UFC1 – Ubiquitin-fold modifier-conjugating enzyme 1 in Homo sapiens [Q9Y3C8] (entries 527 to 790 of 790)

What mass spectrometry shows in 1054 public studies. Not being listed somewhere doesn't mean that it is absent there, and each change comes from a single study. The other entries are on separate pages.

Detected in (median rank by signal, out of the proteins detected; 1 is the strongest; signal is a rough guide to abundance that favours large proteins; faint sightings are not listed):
prefrontal cortex: #2500 of 5100 (2 studies, 890 to 4100)
HFFF-TERT fibroblasts (Homo sapiens with Vaccinia virus): #2900 of 6900 (2 studies, 2400 to 3400)
cervical squamous cell carcinoma cells: #2800 of 6300 (1 study)
femoral artery: #2100 of 3600 (1 study)
Huh7 cells: #3000 of 7400 (9 studies, middle half 2400 to 3700)
A549-hACE2 cells (Homo sapiens with Severe acute respiratory syndrome coronavirus 2): #2900 of 6700 (1 study)
sperm: #2500 of 5000 (4 studies, 1200 to 3200)
BT-20 cells: #2800 of 6000 (2 studies, 1400 to 4200)
fibroblasts: #2900 of 6800 (5 studies, 1400 to 5000)
IMR-32 cells: #2000 of 3200 (1 study)
cytotrophoblast progenitor cells: #1900 of 2900 (1 study)
PSN1 cells: #3400 of 8900 (1 study)
HGEK-16 gingival keratinocytes (Homo sapiens with Aggregatibacter aphrophilus): #2100 of 3300 (1 study)
OE33 cells: #2400 of 4600 (2 studies, 2100 to 2700)
pleura: #2700 of 5500 (1 study)
HGEK-16 gingival keratinocytes (Homo sapiens with Aggregatibacter actinomycetemcomitans): #2100 of 3300 (1 study)
SUM159PT cells: #2700 of 5600 (5 studies, 1500 to 3200)
astrocytes: #2500 of 4800 (2 studies, 1300 to 3600)
ARPE-19 cells: #2900 of 6600 (2 studies, 1000 to 4800)
H1975 cells: #2000 of 3000 (1 study)
fibroblasts (Homo sapiens with Murine respirovirus): #3100 of 7300 (1 study)
HFFF-TERT fibroblasts (Homo sapiens with human cytomegalovirus): #2800 of 5800 (1 study)
cerebellum: #2200 of 3800 (3 studies, 1700 to 2300)
SW1990 cells: #3000 of 7000 (1 study)
myotubes: #2500 of 4800 (1 study)
MO3.13 cells: #2000 of 3100 (1 study)
293T cells (Homo sapiens with Severe acute respiratory syndrome coronavirus 2): #3200 of 7600 (1 study)
monocytes: #2200 of 3400 (2 studies, 1800 to 2600)
PeTa cells: #2200 of 3700 (1 study)
SCC61 cells: #2100 of 3300 (1 study)
brainstem organoids: #2000 of 3000 (1 study)
MIA PaCa-2 cells: #2800 of 5600 (6 studies, 2300 to 3800)
bronchial epithelial cells (Homo sapiens with Severe acute respiratory syndrome-related coronavirus): #2700 of 5400 (1 study)
iPSC-derived cardiomyocyte differentiation culture: #2400 of 4400 (1 study)
meninges: #2100 of 3100 (1 study)
pluripotent stem cell-derived neurons: #2400 of 4100 (1 study)
acute myeloid leukemia cells: #2400 of 4300 (1 study)
ileum: #2200 of 3500 (1 study)
jejunal enterocytes: #2900 of 6200 (1 study)
MCF7 and T47D cells: #3200 of 7400 (1 study)
MRC-5 cells (Homo sapiens with Simian adenovirus Y25 with Severe acute respiratory syndrome coronavirus 2): #2900 of 5900 (1 study)
LM3 cells: #2700 of 5300 (1 study)
endothelial cells: #2500 of 4300 (1 study)
enteroids: #3000 of 6300 (1 study)
MOLT-4 cells: #2800 of 5600 (2 studies, 2700 to 3000)
iPSC-derived retinal pigment epithelium: #3300 of 7600 (1 study)
iPSC-derived neuronal cells: #3300 of 7600 (1 study)
proximal tubular epithelial cells: #3000 of 6400 (1 study)
Huh7 cells (Homo sapiens with SARS coronavirus): #3100 of 6500 (1 study)
DKFZ-BT66 cells: #2900 of 5700 (1 study)
HGEK-16 gingival keratinocytes: #2100 of 3100 (1 study)
imBMEP-A cells: #2300 of 3500 (1 study)
SK-N-BE(2) cells (Homo sapiens with Human alphaherpesvirus 3): #2900 of 5600 (1 study)
UPMM3 cells: #2200 of 3200 (1 study)
SK-MEL-239 cells: #2600 of 4700 (1 study)
pluripotent stem cells: #2900 of 5600 (1 study)
WPMY-1 cells: #2100 of 3100 (1 study)
LNCaP AI cells: #3200 of 6700 (1 study)
lentoid bodies: #3600 of 8700 (1 study)
CaOV3 cells: #2800 of 5000 (1 study)
brainstem: #2500 of 4000 (1 study)
HGEK-16 gingival keratinocytes (Homo sapiens with Aggregatibacter aphrophilus with Aggregatibacter actinomycetemcomitans): #2200 of 3300 (1 study)
ovarian clear cell carcinoma cells: #3100 of 6100 (1 study)
OKF6/TERT1 cells: #2500 of 4100 (1 study)
stem cell-derived cardiomyocyte aggregates: #2500 of 4000 (1 study)
AsPC-1 cells: #2900 of 5300 (2 studies, 1300 to 4500)
QH cells: #2300 of 3500 (1 study)
AC16 cells (Homo sapiens with Severe acute respiratory syndrome coronavirus 2): #2600 of 4400 (1 study)
SQ20B cells: #2300 of 3200 (1 study)
PEO1 cells: #3200 of 6300 (1 study)
paraganglioma: #2300 of 3500 (1 study)
embryonic stem cells: #3400 of 7200 (5 studies, 1700 to 4300)
Huh7 cells (Homo sapiens with Severe acute respiratory syndrome coronavirus 2): #3100 of 5900 (2 studies, 2400 to 3800)
AML blasts: #3100 of 5800 (2 studies, 1800 to 4300)
ChiPS4 cells: #2500 of 3900 (1 study)
myocardium: #3200 of 6000 (1 study)
mammary epithelial and breast cancer cell lines: #2700 of 4300 (1 study)
occipital cortex: #2600 of 3800 (1 study)
bladder cancer cell lines: #2900 of 4900 (1 study)
LX-2 cells: #3600 of 7300 (2 studies, 2200 to 4900)
EGI-1 cells: #3200 of 5800 (1 study)
VCaP cells: #3300 of 6300 (2 studies, 3200 to 3400)
NALM-6 cells: #3800 of 8100 (1 study)
temporal artery: #2700 of 4200 (1 study)
foreskin fibroblasts: #3000 of 5100 (2 studies, 2000 to 4100)
Huh7 cells (Homo sapiens with MERS coronavirus): #3500 of 6900 (1 study)
OCI-Ly1 cells: #3800 of 7900 (1 study)
MDA-MB-231-LM2 cells: #3200 of 5600 (1 study)
NCI-H292 cells: #3300 of 6000 (1 study)
EA.hy926 cells: #3800 of 7900 (2 studies, 3100 to 4400)
A673 cells: #3300 of 5900 (2 studies, 3100 to 3400)
embryoid bodies: #3600 of 7200 (1 study)
RC-K8 cells: #3800 of 7800 (1 study)
placenta barrier model: #3600 of 7000 (1 study)
occipital artery: #2800 of 4200 (1 study)
tumor: #3500 of 6200 (1 study)
GSC456 glioblastoma stem cells: #3700 of 7000 (1 study)
OVCAR-8 cells: #3500 of 6300 (2 studies, 2800 to 4200)
RH36 cells: #2900 of 4300 (1 study)
jejunal mucosa: #3500 of 6400 (1 study)
testis: #3400 of 5700 (1 study)
HK-2 cells (Homo sapiens with Severe acute respiratory syndrome coronavirus 2): #2900 of 4300 (1 study)
Ewing sarcoma xenograft tumors (Homo sapiens with Mus musculus): #3300 of 5600 (1 study)
MelJuSo cells: #3200 of 5000 (2 studies, 2100 to 4300)
TEX cells: #3700 of 6800 (1 study)
Hep3B2.1-7 cells: #3700 of 6600 (1 study)
cortical organoids: #3200 of 4900 (3 studies, 1900 to 3400)
temporal cortex: #3300 of 5300 (1 study)
LM2 cells: #3800 of 7100 (1 study)
HFF-1 cells (Homo sapiens with Human betaherpesvirus 5): #3300 of 5100 (1 study)
A1847 cells: #3100 of 4400 (1 study)
ERα-CALUX cells: #3200 of 4700 (1 study)
thoracic aorta: #3800 of 6800 (1 study)
liver spheroids: #3600 of 5900 (1 study)
renal proximal tubular epithelial cells (Homo sapiens with BK polyomavirus): #4100 of 7500 (1 study)
N/TERT keratinocytes: #3300 of 4700 (1 study)
A549 cells (Homo sapiens with Human adenovirus C serotype 5): #3600 of 5600 (1 study)
astrocytes (Homo sapiens with Severe acute respiratory syndrome coronavirus 2): #3600 of 5600 (1 study)
renal proximal tubular epithelial cells: #4200 of 7500 (1 study)
differentiated neural progenitor cells: #3700 of 5900 (1 study)
GP2d cells: #4000 of 6700 (1 study)
N/TERT-1 keratinocytes: #4100 of 6900 (1 study)
HCCLM3 cells: #3800 of 5800 (1 study)
tumor pericytes: #3700 of 5600 (1 study)
SNU-423 cells: #4100 of 6600 (1 study)
pelvis bone marrow: #3800 of 5500 (1 study)
astrocytes (Homo sapiens with Human immunodeficiency virus 1 with Severe acute respiratory syndrome coronavirus 2): #3800 of 5600 (1 study)
urothelial cells: #4400 of 7500 (1 study)
urothelial cells (Homo sapiens with BK polyomavirus): #4500 of 7500 (1 study)
retinal pigment epithelium: #4400 of 7100 (1 study)
cultured breast cell line: #4400 of 6900 (1 study)
fibroblasts (Homo sapiens with Human betaherpesvirus 5): #4400 of 6900 (1 study)
SU.86.86 cells: #4700 of 7900 (1 study)
HMC3 cells: #4800 of 8100 (2 studies, 4400 to 5300)
NCI-H929 cells: #5000 of 8500 (1 study)
metastatic pancreatic ductal adenocarcinoma tumor: #4700 of 7000 (1 study)
KBM-7 cells: #4900 of 7500 (1 study)
valve interstitial cells: #5000 of 7600 (1 study)
KYSE-270 cells: #5500 of 8300 (1 study)
JJN-3 cells: #5900 of 8400 (1 study)

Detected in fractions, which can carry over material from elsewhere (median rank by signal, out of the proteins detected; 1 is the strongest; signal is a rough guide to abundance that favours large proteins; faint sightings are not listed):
IMR-90 cells, soluble fraction: #620 of 7100 (1 study)
SW480 cells, culture medium: #670 of 5100 (1 study)
LS1034 cells, culture medium: #830 of 5700 (1 study)
BLaER1 cells, chromatin: #830 of 4800 (1 study)
T128 cells, cell surface: #730 of 2800 (1 study)
foreskin fibroblasts, cytoplasm: #1100 of 5900 (1 study)
colorectal cancer organoids, culture medium: #850 of 3700 (1 study)
HEK293F cells, microsomes: #900 of 3500 (1 study)
HEK293 cells, cytosol: #920 of 3500 (1 study)
HEK293 cells, mitochondria: #1300 of 6900 (3 studies, 1200 to 1500)
Jurkat cells, extracellular vesicles: #1200 of 4600 (1 study)
engineered vascular tissue, soluble extract: #2100 of 8100 (1 study)

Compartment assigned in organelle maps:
cytosol: HEK293 cells, iPSC-CMs, A549 cells
cytosol, including cytoskeleton: HCC827 cells

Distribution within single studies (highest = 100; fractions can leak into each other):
haematopoietic and lymphoid cancer cell lines 100, autonomic ganglia cancer cell lines 69, kidney cancer cell lines 66, prostate cancer cell lines 63, down to upper aerodigestive tract cancer cell lines 25
HCC38 cells 100, T47D cells 81, HCC1419 cells 75, HCC1143 cells 66, down to SUM149PT cells 53
SKM-1 cells 100, PL-21 cells 80, MM6 cells 76, OCI-AML2 cells 72, down to HL-60 cells 24
SH-4 cells 100, SK-MEL-1 cells 97, A375 cells 68, G-361 cells 65, down to RPMI-7951 cells 37
TT cells 100, COR-L24 cells 29, SU.86.86 cells 11, KYSE-270 cells 6
Jurkat cells 100, SK-N-AS cells 97, HEK293T cells 95, CAL-33 cells 37
skull 100, vertebra 93, pelvis 44
PLC/PRF/5 cells 100, Hep3B cells 80, HuH-1 cells 70, SNU-387 cells 57, down to HepG2 cells 26
LPS141 cells 100, NCI-H2030 cells 79, NCI-H1975 cells 65, K562 cells 49, down to MCF7 cells 24
SW1990 cells 100, PANC-1 cells 79, AsPC-1 cells 38, HPAC cells 29, down to MIA PaCa-2 cells 5
PLC/PRF/5 cells 100, Hep3B cells 80, HuH-1 cells 71, HLF cells 57, down to PH5CM-LTb1 cells 25
NCI-H23 cells culture medium 100, NCI-H1975 cells culture medium 59, NCI-H1437 cells culture medium 35
PANC-1 cells 100, PANC-1 and stellate cell co-culture 81, pancreatic stellate cells 19
OVSAHO cells 100, JHOC-5 cells 80, ES-2 cells 70, KURAMOCHI cells 62, down to CaOV3 cells 29
fractions of neural stem cells: cytosol 100, whole 90, nucleus 49

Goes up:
human 22Rv1 prostate cancer cells vs human RWPE-1 benign prostate epithelial cells; 22Rv1 prostate cancer cells vs benign RWPE-1 cells, both in MEM: 1.8-fold (n=3)
migrasomes purified from human 786-O renal carcinoma cells; ITM2B knockdown vs control: 1.9-fold (n=3)
human stem cell-derived lung alveolar type II epithelial cells; nsp15 H235A EndoU mutant vs wild-type SARS-CoV-2 (72 h): 1.6-fold (n=3)
human ASC/TERT1 adipose-derived mesenchymal stem cells carrying an empty vector; osteogenic induction for 14 days vs growth medium (day 0), mock control cells: 1.5-fold (n=3)
human ASC/TERT1 adipose-derived mesenchymal stem cells carrying a control shRNA vector; osteogenic induction for 14 days vs growth medium (day 0), control shRNA cells: 1.6-fold (n=3)
surgically resected breast tissue from patients with triple-negative breast cancer; triple-negative breast tumor vs matched adjacent non-tumor tissue: 2.4-fold (n=9)
human Calu-3 cells; SARS-CoV-2 infection (24 h) vs mock: 1.9-fold (n=3)
human neocortex-derived neuroepithelial stem cell cultures; 30 days of differentiation vs undifferentiated stem cells: 1.9-fold (n=3)
human neocortex-derived neuroepithelial stem cell cultures; 60 days of differentiation vs undifferentiated stem cells: 1.7-fold (n=3)
human neocortex-derived neuroepithelial stem cell cultures; 90 days of differentiation vs undifferentiated stem cells: 2.2-fold (n=3)
human neocortex-derived neuroepithelial stem cell cultures; 120 days of differentiation vs undifferentiated stem cells: 2.6-fold (n=2)
embryoid bodies differentiated from human HS980 embryonic stem cells vs human HS980 embryonic stem cells; embryoid body differentiation vs undifferentiated stem cells: 1.7-fold (n=3)
immature hepatocytes (day 16 of differentiation) derived from human embryonic stem cells; HNF4A DNA-binding domain deletion vs wild type, at day 16: 1.7-fold (n=4)
human HT-1080 fibrosarcoma cells; miR-940 overexpression vs control pre-miR transfection: 1.7-fold (n=4)
NP-40-insoluble fraction of human IMR90 lung fibroblasts; replicative senescent vs proliferative: 1.8-fold (n=4)
proliferative early-passage human IMR90 lung fibroblasts; Inflachromene (5 days) vs untreated: 1.5-fold (n=3)
H9 human embryonic stem cells differentiating into induced neurons by NGN2 induction; day 1 vs day 0 of neuronal differentiation: 2.6-fold (n=2)
H9 human embryonic stem cells differentiating into induced neurons by NGN2 induction; day 2 vs day 0 of neuronal differentiation: 2.9-fold (n=2)
H9 human embryonic stem cells differentiating into induced neurons by NGN2 induction; day 4 vs day 0 of neuronal differentiation: 2.3-fold (n=2)
H9 human embryonic stem cells differentiating into induced neurons by NGN2 induction; day 6 vs day 0 of neuronal differentiation: 1.8-fold (n=2); this study has 3 more such comparisons
human KOLF2.1J iPSCs differentiated into neurons in culture; day 10 of neuronal differentiation vs undifferentiated iPSCs: 1.6-fold (n=5)
human KOLF2.1J iPSCs differentiated into neurons in culture; day 14 of neuronal differentiation vs undifferentiated iPSCs: 1.8-fold (n=5)
liver tissue from patients with hepatocellular carcinoma; hepatocellular carcinoma tumor vs adjacent non-tumor tissue: 1.6-fold (n=124)
human MCF7 breast cancer cells; STARD7 shRNA knockdown vs control shRNA: 1.6-fold (n=3)
WHO grade I meningioma tumour tissue from patients; formalin-fixed paraffin-embedded vs fresh frozen preservation: 1.5-fold (n=8)
human pancreatic ductal adenocarcinoma cells; sotorasib plus JWJ-01-306 vs sotorasib alone (5 days): 1.5-fold (n=3)
human ReNcell neural stem cells differentiated into neurons; day 18 vs day 0 of neuronal induction, 2D culture: 1.8-fold (n=2)
laser-microdissected grey matter of temporal cortex from human post-mortem brain; semantic dementia vs non-demented controls: 2-fold (n=22)
post-mortem middle temporal lobe grey matter from human donors; early-onset Alzheimer's disease vs age-matched cognitively unimpaired younger controls: 1.6-fold (n=11)

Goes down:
human 22Rv1 prostate cancer cells; long-term zinc treatment vs untreated: 1.8-fold (n=3)
human A1847 ovarian cancer cells; dBET6-resistant vs parental: 1.5-fold (n=4)
human A1847 ovarian cancer cells; thalidomide-degrader-resistant vs parental: 1.6-fold (n=4)
primary B cells isolated from human peripheral blood and cultured; EBV infection (4 days) vs uninfected: 1.3-fold (n=3)
primary B cells isolated from human peripheral blood and cultured; EBV infection (14 days) vs uninfected: 1.5-fold (n=3)
primary B cells isolated from human peripheral blood and cultured; EBV infection (28 days) vs uninfected: 1.4-fold (n=3)
human pluripotent stem cell-derived cardiac organoids (DM-matured) with corrected DSP gene; INCB054329 vs vehicle in DSP-corrected organoids: 1.8-fold (n=4)
laser-microdissected epithelial cells from human fallopian tube lesions and high-grade serous carcinoma; STIL vs FOXJ1-negative epithelium: 1.7-fold (n=8)
laser-microdissected epithelial cells from human fallopian tube lesions and high-grade serous carcinoma; invasive carcinoma vs FOXJ1-negative epithelium: 1.7-fold (n=6)
patient-derived GNS166 glioma stem cells cultured as adherent neural stem cell cultures; 5 µM FRB44 vs untreated: 2.3-fold (n=4)
patient-derived GNS166 glioma stem cells cultured as adherent neural stem cell cultures; 5 µM FRB56 vs untreated: 2.2-fold (n=4)
human HEK293 cells; MRPS27 knockout vs wild type: 2-fold (n=4)
human HFF-1 foreskin fibroblasts; HCMV infection (72 h) vs mock, in wild-type cells: 1.7-fold (n=4)
human HFFF-TERT fibroblasts; MG132 (from 2 h after infection) vs no MG132, in vaccinia virus infection at 12 h: 1.3-fold (n=3)
human iPSC-derived NGN2-induced glial-free excitatory neurons (igNeurons) differentiated from iPSCs; 9 days of differentiation vs undifferentiated iPSCs: 1.6-fold (n=3)
human iPSC-derived NGN2-induced glial-free excitatory neurons (igNeurons) differentiated from iPSCs; day 40 neurons vs undifferentiated iPSCs: 2-fold (n=3)
human NGN3-inducible iPSC-derived neurons (NGN3m line) differentiated in culture; day 5 vs day 3 of doxycycline-induced NGN3 differentiation: 1.5-fold (n=3)
human Ff-I01 iPSCs differentiated into hepatocyte-like cells in 2D culture; day 4 of differentiation vs day 0 iPSCs: 1.6-fold (n=2)
human Ff-I01 iPSCs differentiated into hepatocyte-like cells in 2D culture; day 7 of differentiation vs day 0 iPSCs: 2.9-fold (n=3)
human Ff-I01 iPSCs differentiated into hepatocyte-like cells in 2D culture; day 9 of differentiation vs day 0 iPSCs: 2-fold (n=3)
human Ff-I01 iPSCs differentiated into hepatocyte-like cells in 2D culture; day 11 of differentiation vs day 0 iPSCs: 2.1-fold (n=3); this study has 2 more such comparisons
human MCF-7 breast cancer cells FACS-sorted from 3D spheroids; co-culture with neural progenitor cells vs spheroids alone: 1.3-fold (n=4)
human MHH-ES-1 Ewing sarcoma cells with doxycycline-inducible EWSR1-FLI1 shRNA; doxycycline-induced EWSR1-FLI1 knockdown vs untreated: 2.4-fold (n=3)
formalin-fixed paraffin-embedded pancreas tissue from people; acinar cell carcinoma vs normal: 2-fold (n=9)
formalin-fixed paraffin-embedded pancreas tissue from people; pancreatoblastoma vs normal: 2.1-fold (n=9)
formalin-fixed paraffin-embedded pancreas tissue from people; pancreatic ductal adenocarcinoma vs normal: 2.7-fold (n=9)
human PaTu-8902 pancreatic cancer cells; 500 nM brequinar (7 days) vs DMSO: 1.5-fold (n=3)
human PaTu-8902 pancreatic cancer cells; 5 uM brequinar (7 days) vs DMSO: 1.8-fold (n=3)
primary proximal tubular epithelial cells cultured from human kidney; hypoxia (1% O2, 24 h) vs normoxia (20% O2, 24 h): 1.4-fold (n=3)
human RD-ES Ewing sarcoma cells with doxycycline-inducible EWSR1-FLI1 shRNA; doxycycline-induced EWSR1-FLI1 knockdown vs untreated: 2.1-fold (n=3)
human SH-SY5Y neuroblastoma cells; retinoic acid in 10% FBS for 6 days vs undifferentiated: 3-fold (n=3)
human SH-SY5Y neuroblastoma cells; retinoic acid then retinoic acid plus TPA in 10% FBS for 6 days vs undifferentiated: 2.3-fold (n=3)
human SH-SY5Y neuroblastoma cells; retinoic acid in 3% FBS for 6 days vs undifferentiated: 1.9-fold (n=3)
human SH-SY5Y neuroblastoma cells; retinoic acid then retinoic acid plus TPA in 3% FBS for 6 days vs undifferentiated: 1.6-fold (n=3)
culture supernatant of human THP-1 cells; TNF plus cycloheximide (24 h) vs before treatment: 5.7-fold (n=4)
serum-free conditioned medium from PMA-differentiated human THP-1 macrophages; M1 polarisation (IFN-γ and LPS) vs unpolarised M0: 1.8-fold (n=3)
human U-2 OS osteosarcoma cells; CPSF6 knockdown vs non-silencing control, both at 37 °C: 2.1-fold (n=4)
human U-2 OS osteosarcoma cells; CPSF6 knockdown vs non-silencing control, both at 39 °C: 2.3-fold (n=4)

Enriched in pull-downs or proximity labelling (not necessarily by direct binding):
streptavidin pull-downs of probe-labelled HEK293 cell lysate; alkyne probe ABP816 pull-down vs DMSO: quantified only in Probe ABP816 (n=3)
anti-HA pull-downs from human HEK293T cells; HA-GABARAP-L2 WT pull-down vs HA-only control: quantified only in GABARAP-L2 WT (n=3)
anti-HA pull-downs from human HEK293T cells; HA-GABARAP-L2 S87/88A pull-down vs HA-only control: quantified only in S87/88A (n=3)
anti-HA pull-downs from human HEK293T cells; HA-GABARAP-L2 S87/88D pull-down vs HA-only control: quantified only in S87/88D (n=3)
streptavidin pull-downs of biotinylated proteins from human HEK293T cells; APEX2-HspB2 with equimolar HspB3 vs APEX2-NLS control: 3.1-fold (n=2)
anti-FLAG pull-downs from human HEK293T cells; FLAG-USP19 pull-down vs FLAG-MXRA8 pull-down: 2.2-fold (n=4)
anti-FLAG pull-downs from human HEK293T cells; NUDT5 Y74F-3xFlag pull-down vs untagged control pull-down: 5.1-fold (n=3, technical repeats)
streptavidin pull-downs of biotin-phenol-labeled proteins from human UW228 medulloblastoma cells expressing FRS2 fusions; FRS2-APEX2 pull-down vs FRS2-mNeonGreen no-APEX control, in serum-free medium: 2.2-fold (n=3)

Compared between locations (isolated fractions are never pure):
extracellular vesicles isolated by density gradient from postmortem brain tissue of individuals with Alzheimer's disease; density fraction 4 (endo-lysosomal-enriched EVs) vs fraction 1 (plasma membrane-enriched EVs): 2-fold lower (n=8)
extracellular vesicles isolated by density gradient from postmortem brain tissue of individuals with Alzheimer's disease; density fraction 8 vs fraction 1: 2.9-fold lower (n=5)
Homo sapiens CD4+ T cells; nucleus vs cytosol, resting cells: 2.1-fold lower (n=3)
Homo sapiens CD4+ T cells; membrane/organelle fraction vs cytosol, resting cells: 1.4-fold lower (n=3)
Homo sapiens cultured cells; nucleus vs cytoplasm in mock-infected cells: 17-fold lower (n=4)
laser-microdissected epithelial cells from human fallopian tube lesions and high-grade serous carcinoma; FOXJ1-positive vs FOXJ1-negative epithelium: 2-fold higher (n=25)
Homo sapiens; HCT116 vs HCT15 cells, both with BSA vehicle: 1.8-fold lower (n=6)
Homo sapiens HEK293F cells; nuclear fraction vs cytoplasmic fraction: 3.2-fold lower (n=4)
Homo sapiens; hiPS cells vs HEK293 cells, both carrying inducible KRAB-dCas9: 3.5-fold lower (n=3)
Homo sapiens; KURAMOCHI vs OVSAHO cells: 1.5-fold lower (n=6)
Homo sapiens; KURAMOCHI vs CAOV3 cells: 2.2-fold higher (n=6)
human neural stem cells; nucleus vs whole cell input: 1.8-fold lower (n=4)
human neural stem cells; nucleus vs cytosol: 2-fold lower (n=4)
Homo sapiens; hSYN1::dTomato+ neurons vs SOX2::EGFP+ progenitors at day 90: 1.5-fold lower (n=3)
Homo sapiens; hSYN1::dTomato+ neurons vs SOX2::EGFP+ progenitors at day 120: 1.4-fold lower (n=3)
Homo sapiens; ductal organoids vs exocrine tissue: 5.4-fold lower (n=2)
Homo sapiens; islets vs exocrine tissue, non-pregnant: 1.6-fold lower (n=6)
Homo sapiens; PC3 vs 22RV1 cells, both vehicle controls in full medium: 3.6-fold lower (n=2)
Homo sapiens; skull vs pelvis: 2.2-fold higher (n=15)

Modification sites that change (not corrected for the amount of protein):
K114 acetylation (Q9Y3C8): human HAP1 cells; HDAC3 knockout with catalytically inactive HDAC3 vs wild type: 1.4-fold lower (n=3)